## CRNN – Cornulin, Homo sapiens

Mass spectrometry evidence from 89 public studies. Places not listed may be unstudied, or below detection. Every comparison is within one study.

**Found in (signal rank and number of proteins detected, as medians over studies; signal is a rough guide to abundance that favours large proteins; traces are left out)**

esophagus  rank 14 of 2800 (6 studies, 9 to 220)
esophageal epithelium  rank 24 of 2500 (1 study)
cervix  rank 11 of 460 (1 study)
buccal epithelial cells  rank 11 of 440 (1 study)
uterine fluid  rank 29 of 2400 (1 study)
dental plaque (microbial community with Homo sapiens)  rank 34 of 2500 (1 study)
saliva (microbial community with Homo sapiens)  rank 46 of 1200 (2 studies, 43 to 48)
gingiva  rank 52 of 1400 (1 study)
gingival crevicular fluid (Homo sapiens with microbial community)  rank 81 of 2500 (1 study)
skin organoid epidermis  rank 180 of 7100 (1 study)
saliva  rank 60 of 520 (17 studies, middle half 33 to 89)
sputum  rank 160 of 1800 (3 studies, 47 to 400)
amniotic fluid cells  rank 190 of 1800 (3 studies, 19 to 560)
upper respiratory tract swabs (Homo sapiens with Severe acute respiratory syndrome coronavirus 2)  rank 190 of 1200 (1 study)
stool  rank 120 of 370 (1 study)
urine  rank 230 of 1200 (10 studies, middle half 88 to 460)
bronchial epithelial cells (Homo sapiens with Severe acute respiratory syndrome-related coronavirus)  rank 610 of 5400 (1 study)
bronchial epithelial cells  rank 620 of 5500 (1 study)
organotypic epidermis  rank 690 of 6700 (1 study)
gingival crevicular fluid  rank 300 of 880 (1 study)
tonsil  rank 720 of 3600 (2 studies, 510 to 930)
granulosa cells  rank 760 of 4000 (4 studies, 420 to 1400)
epidermis  rank 500 of 1400 (2 studies, 400 to 600)
uterosacral ligament  rank 420 of 870 (1 study)
ocular surface  rank 610 of 1600 (1 study)
bronchial epithelial cells (Homo sapiens with Severe acute respiratory syndrome coronavirus 2)  rank 1200 of 5400 (1 study)
anus  rank 820 of 2600 (1 study)
nasal secretions  rank 670 of 1400 (1 study)
head and neck squamous cell carcinoma tumor  rank 2000 of 9200 (1 study)
tear fluid  rank 1000 of 2400 (4 studies, 1000 to 1500)
epiretinal membrane  rank 770 of 1200 (1 study)
oral squamous cell carcinoma tissue  rank 970 of 1700 (1 study)
epidermis of skin equivalent  rank 1500 of 3700 (1 study)
stratum corneum  rank 1700 of 3500 (1 study)
oral squamous cell carcinoma  rank 2000 of 4600 (1 study)
colon organoids  rank 2900 of 7400 (1 study)
iPSC-derived astrocytes (Homo sapiens with JC polyomavirus)  rank 3300 of 7600 (1 study)
pancreatic duct-like organoids  rank 2700 of 4200 (1 study)
N/TERT-1 keratinocytes  rank 4500 of 6900 (1 study)
sperm  rank 4500 of 6800 (2 studies, 3200 to 5800)

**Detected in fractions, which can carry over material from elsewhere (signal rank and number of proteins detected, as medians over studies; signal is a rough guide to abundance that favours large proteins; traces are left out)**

salivary pellicle, pellicle  rank 9 of 450 (1 study)
saliva, extracellular vesicles  rank 110 of 900 (2 studies, 87 to 140)
salivary pellicle, 3-min pellicle  rank 83 of 350 (1 study)
amniotic fluid, depleted of abundant proteins (Homo sapiens with Human cytomegalovirus)  rank 150 of 960 (1 study)
Jurkat cells, SMA-resistant membranes  rank 340 of 1500 (1 study)
amniotic fluid, extracellular vesicles  rank 460 of 1900 (1 study)
bronchial epithelial cells, mucus  rank 1100 of 4000 (1 study)

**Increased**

about 31-33 weeks vs about 20 weeks of gestation — albumin-depleted amniotic fluid from pregnant women — 4.7× (n=7)
about 31-33 weeks vs about 26 weeks of gestation — albumin-depleted amniotic fluid from pregnant women — 3.1× (n=7)
term vs second trimester gestation — extracellular vesicles isolated from human amniotic fluid — 25× (n=6)
DZNep vs vehicle, mock-infected — primary normal human bronchial epithelial cells (NHBE) grown in culture — 1.6× (n=6)
DZNep vs vehicle, SARS-CoV infected — primary normal human bronchial epithelial cells (NHBE) grown in culture — 2× (n=6)
DZNep vs vehicle, SARS-CoV-2 infected — primary normal human bronchial epithelial cells (NHBE) grown in culture — 3.2× (n=6)
YRDC knockdown vs control knockdown, both in high threonine medium — human GSC456 glioblastoma stem cells — 2.4× (n=4)
1 month after non-surgical periodontal treatment vs before treatment — saliva of adults with stage III grade C periodontitis — 1.6× (n=10)

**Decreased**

SARS-CoV-2 infection vs mock, both vehicle-treated — primary normal human bronchial epithelial cells (NHBE) grown in culture — 2.5× (n=6)
oral squamous cell carcinoma vs normal-looking adjacent mucosa — buccal mucosa tissue of human patients — quantified only in normal control (n=4)
active eosinophilic esophagitis vs controls without active disease — esophageal biopsies from people — 5.7× (n=15)
Barrett's esophagus vs normal esophagus — esophageal biopsies from humans — 56× (n=5)
eosinophilic esophagitis vs healthy control — esophageal epithelial biopsies from adults — 5× (n=10)